**Caenorhabditis elegans mrpl-37, Mitochondrial Ribosomal Protein, Large**

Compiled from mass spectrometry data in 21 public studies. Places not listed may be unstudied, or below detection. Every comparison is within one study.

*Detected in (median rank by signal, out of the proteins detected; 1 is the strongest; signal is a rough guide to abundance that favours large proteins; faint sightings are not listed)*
- whole animal; rank 1200 of 5000 (3 studies, 1100 to 1300)
- L4 larva; rank 740 of 1700 (1 study)
- gonad; rank 950 of 2500 (1 study)
- young adult; rank 1500 of 5200 (2 studies, 1400 to 1700)
- whole body; rank 1800 of 5100 (4 studies, 1300 to 2000)
- larva; rank 1500 of 3300 (1 study)
- whole organism; rank 1900 of 4100 (6 studies, 1000 to 2900)
- intestine; rank 1500 of 2200 (1 study)

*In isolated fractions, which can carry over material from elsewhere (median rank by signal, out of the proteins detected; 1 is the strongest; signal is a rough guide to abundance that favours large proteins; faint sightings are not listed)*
- whole animal, insoluble fraction; rank 750 of 3900 (1 study)
- whole animal, polysomes; rank 790 of 2900 (1 study)

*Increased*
- whole daf-2(e1370) mutant Caenorhabditis elegans larvae | L3 larvae (exiting dauer) vs dauer larvae | 5-fold (n=3)
- insoluble fraction of lysate from non-synchronized hsp-17 deletion Caenorhabditis elegans heated at 37 °C | added Sip1 vs no added chaperone | 2.5-fold (n=4)

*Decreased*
- single whole adult Caenorhabditis elegans worms | adult day 10 vs adult day 1 | 1.6-fold (n=10)
- single whole adult Caenorhabditis elegans worms | adult day 5 vs adult day 1 | 2.2-fold (n=11)
- whole adult C. elegans worms | day 5 vs day 1 of adulthood, wild type | 2.9-fold (n=4)
- whole adult C. elegans worms | day 15 vs day 1 of adulthood, wild type | 3.1-fold (n=4)
- whole adult Caenorhabditis elegans worms fed E. coli HT115 | adult day 12 vs adult day 2, both control RNAi | 1.7-fold (n=5)

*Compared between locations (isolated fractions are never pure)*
- Caenorhabditis elegans | gonad vs intestine, single-worm tissue | 3.1-fold higher (n=6)
- Caenorhabditis elegans | gonad vs intestine | 3-fold higher (n=3)